ZNF407 – Zinc finger protein 407 in Homo sapiens

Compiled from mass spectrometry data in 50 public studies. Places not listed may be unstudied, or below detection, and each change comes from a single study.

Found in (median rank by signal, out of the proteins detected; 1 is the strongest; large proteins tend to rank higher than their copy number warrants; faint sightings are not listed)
• OCI-AML2 cells; no. 1300 of 2700 (1 study)
• dental pulp stem cells; no. 1700 of 4400 (1 study)
• KBM-7 cells; no. 2500 of 7500 (1 study)
• NCI-H929 cells; no. 2800 of 8500 (1 study)
• cardiac organoids; no. 2800 of 6600 (1 study)
• T-ALL cells; no. 3400 of 7500 (1 study)
• D283 Med cells; no. 3900 of 9600 (1 study)
• JJN-3 cells; no. 4000 of 8400 (1 study)
• Jurkat cells; no. 4300 of 7600 (2 studies, 3500 to 5100)
• HT-1080 cells; no. 4600 of 8500 (2 studies, 4300 to 5000)
• TIG-3 cells; no. 4200 of 6700 (1 study)
• K029A cells; no. 4300 of 6600 (1 study)
• CD34+ hematopoietic stem/progenitor cells; no. 4600 of 7000 (1 study)
• THP-1 macrophages; no. 4800 of 7100 (1 study)
• 1321N1 cells; no. 6000 of 11000 (1 study)
• NALM-6 cells; no. 5200 of 8100 (1 study)
• THP-1 macrophages (Homo sapiens with Vaccinia virus); no. 5000 of 7200 (1 study)
• MM.1S cells; no. 5400 of 8300 (1 study)
• A549 cells (Homo sapiens with Influenza A virus); no. 5600 of 8600 (1 study)
• RC-K8 cells; no. 5400 of 7800 (1 study)
• A375 cells; no. 6000 of 9000 (1 study)
• HCT116 cells; no. 6500 of 9900 (2 studies, 6100 to 6900)
• SNU-C5 cells (Homo sapiens with Escherichia coli); no. 6300 of 9100 (1 study)
• Merkel cell carcinoma xenograft tumor (Homo sapiens with Mus musculus); no. 6900 of 11000 (1 study)
• SH-SY5Y cells; no. 6500 of 9400 (1 study)
• Huh7 cells; no. 7100 of 11000 (1 study)
• HEK293 cells; no. 7100 of 11000 (1 study)
• LS180 cells; no. 7200 of 11000 (1 study)

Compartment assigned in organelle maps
• nucleus; NCI-H1568 cells, NCI-H1975 cells, NCI-H2009 cells, NCI-H727 cells, HEK293 cells
• high-density nucleosol, including ribosome; HCC827 cells, MCF7 cells, NCI-H322 cells, U251 cells

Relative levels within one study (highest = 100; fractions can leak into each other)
• HCC1569 cells 100, MCF7 cells 80, LCC2 cells 77, BT-549 cells 73, down to HCC1937 cells 49

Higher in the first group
• MLN4924 (2 µM, 6 h) vs DMSO [human HEK293T cells]: quantified only in MLN4924 6 h (n=3)
• day 1 vs day 0 of neuronal differentiation [H9 human embryonic stem cells differentiating into induced neurons by NGN2 induction]: 1.6x (n=2)
• day 2 vs day 0 of neuronal differentiation [H9 human embryonic stem cells differentiating into induced neurons by NGN2 induction]: 1.7x (n=2)
• day 4 vs day 0 of neuronal differentiation [H9 human embryonic stem cells differentiating into induced neurons by NGN2 induction]: 2.4x (n=2)
• day 6 vs day 0 of neuronal differentiation [H9 human embryonic stem cells differentiating into induced neurons by NGN2 induction]: 2.5x (n=2); this study has 2 more such comparisons
• erdafitinib-resistant vs parental [human JMSU1 bladder cancer cells]: 1.8x (n=3)

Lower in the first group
• riboflavin-deficient vs 1 µM riboflavin medium, 144 h [human A375 melanoma cells]: 1.8x (n=5)
• EBV infection (4 days) vs uninfected [primary B cells isolated from human peripheral blood and cultured]: 1.6x (n=3)
• EBV infection (7 days) vs uninfected [primary B cells isolated from human peripheral blood and cultured]: 1.6x (n=3)
• EBV infection (14 days) vs uninfected [primary B cells isolated from human peripheral blood and cultured]: 1.8x (n=3)
• replicative senescent vs proliferative [NP-40-insoluble fraction of human IMR90 lung fibroblasts]: 1.6x (n=4)
• Ngn2-induced neurons (18 days) vs hiPSCs [human hiPSC-derived Ngn2-induced neurons vs human hiPSCs]: 4.3x (n=2)
• palbociclib (7 days) vs DMSO, in serum-containing medium [human MDA-MB-231 breast cancer cells]: 2.1x (n=2)
• palbociclib (7 days) vs DMSO, serum-free medium for the last 24 h [human MDA-MB-231 breast cancer cells]: 2x (n=3)
• CTCF degradation by IAA (12 h) vs untreated [human SEM B-cell acute lymphoblastic leukemia cells carrying an auxin-inducible degron on CTCF]: 1.4x (n=3)
• CTCF degradation by IAA (24 h) vs untreated [human SEM B-cell acute lymphoblastic leukemia cells carrying an auxin-inducible degron on CTCF]: 1.7x (n=3)
• CTCF degradation by IAA (48 h) vs untreated [human SEM B-cell acute lymphoblastic leukemia cells carrying an auxin-inducible degron on CTCF]: 1.5x (n=3)
• differentiation for 10 days vs undifferentiated, wild type [human SH-SY5Y neuroblastoma cells]: 2.4x (n=3)

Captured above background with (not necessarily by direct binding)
• unmodified AMANZI A RNA pull-down vs sense control RNA pull-down [RNA pull-downs from nuclear extract of human cultured cells]: 2.1x (n=3)
• guanidine-extracted ECM-enriched fraction vs tissue lysis buffer soluble fraction [engineered vascular tissues (fibrin-based 3D hydrogels) from primary human aortic smooth muscle cells, deglycosylated]: quantified only in GuHCl ECM (n=7)
• IQGAP3 promoter region 2 DNA pull-down vs control pull-down [biotinylated DNA pull-downs from nuclear extracts of human glioblastoma stem cells]: quantified only in promoter region 2 (n=2)
• MBD3-3xFLAG pull-down vs untagged control pull-down [anti-FLAG pull-downs from nuclear extract of human induced pluripotent stem cells]: quantified only in MBD3-FLAG (n=3)
• C/EBPα p30-BirA vs BirA alone [neutravidin pull-downs of biotinylated proteins from human NB4 cells expressing BirA ligase]: quantified only in p30-BirA (n=4)

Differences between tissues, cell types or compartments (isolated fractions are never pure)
• nucleus vs cytosol, resting cells [Homo sapiens CD4+ T cells]: 9.5x higher (n=3)

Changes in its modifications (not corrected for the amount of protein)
• K2077 acetylation (Q9C0G0): MS-275 (3 µM, 24 h) vs untreated [human HAP1 cells]: 1.5x lower (n=3)
• S1194 phosphorylation (Q9C0G0): 10% serum (10 min) vs untreated [human HepG2 cells]: 8.3x lower (n=4)
• S1262 phosphorylation (Q9C0G0): 10% serum (10 min) vs untreated [human BT-474 cells]: 1.6x lower (n=4)
• S1262 phosphorylation (Q9C0G0): 10% serum (10 min) vs untreated [human cardiac myocytes (HCM) in culture]: 3.2x lower (n=4)
• S1262 phosphorylation (Q9C0G0): SCF (8 min) vs untreated [human skin-derived mast cells cultured from skin]: 1.9x lower (n=3)
• S1262 phosphorylation (Q9C0G0): SCF (30 min) vs untreated [human skin-derived mast cells cultured from skin]: 4.1x lower (n=3)
• S1262 phosphorylation (Q9C0G0): SCF (8 min) vs untreated [human skin-derived mast cells cultured from foreskin tissue]: 1.9x lower (n=3)
• S1262 phosphorylation (Q9C0G0): SCF (30 min) vs untreated [human skin-derived mast cells cultured from foreskin tissue]: 4.1x lower (n=3)
• S1262 phosphorylation (Q9C0G0): 4 days vs 0 min of differentiation [human pluripotent stem cells differentiating into cerebral organoids]: 1.5x higher (n=4)
• S1262 phosphorylation (Q9C0G0): 8 days vs 0 min of differentiation [human pluripotent stem cells differentiating into cerebral organoids]: 1.6x higher (n=4)
• S426 phosphorylation (Q9C0G0): 10% serum (10 min) vs untreated [human cardiac myocytes (HCM) in culture]: 3.7x higher (n=4)
• S426 phosphorylation (Q9C0G0): 10% serum (10 min) vs untreated [human HaCaT cells]: 8.6x higher (n=4)
• S827 and/or T828 phosphorylation (Q9C0G0): DYRK1B-SFB overexpression (doxycycline, 36 h) vs DYRK1B control line [human RPE1 epithelial cells]: 2.9x lower (n=2)
• S993 phosphorylation (Q9C0G0): additional 10% serum (10 min) vs untreated [human SU-DHL-4 cells]: 47x higher (n=4)
• S994 phosphorylation (Q9C0G0): cisplatin for 24 h vs untreated, V5 control cells [human OVCAR5 ovarian cancer cells]: quantified only in V5 untreated (n=4)
• S994 phosphorylation (Q9C0G0): DYRK1B-SFB overexpression (doxycycline, 36 h) vs DYRK1B control line [human RPE1 epithelial cells]: 1.4x higher (n=2)
• S994 phosphorylation (Q9C0G0): additional 10% serum (10 min) vs untreated [human SU-DHL-4 cells]: 10x higher (n=4)
• Y1192 phosphorylation (Q9C0G0): 10% serum (10 min) vs untreated [human cardiac myocytes (HCM) in culture]: 11x higher (n=4)